Cdc23 (Cell division cycle 23 ortholog, isoform A) in Drosophila melanogaster [Q9I7L8]

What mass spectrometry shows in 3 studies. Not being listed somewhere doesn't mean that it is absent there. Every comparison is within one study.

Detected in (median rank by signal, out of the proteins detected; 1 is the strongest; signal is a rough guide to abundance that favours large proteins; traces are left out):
S2R+ cells; no. 2800 of 4200 (1 study)
testis; no. 3400 of 5700 (1 study)

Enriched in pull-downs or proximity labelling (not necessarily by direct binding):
anti-GFP pull-downs from Drosophila S2 cells vs anti-GFP pull-downs from Drosophila S2 cells expressing GFP | detour:GFP pull-down vs GFP alone | quantified only in detour:GFP (n=3)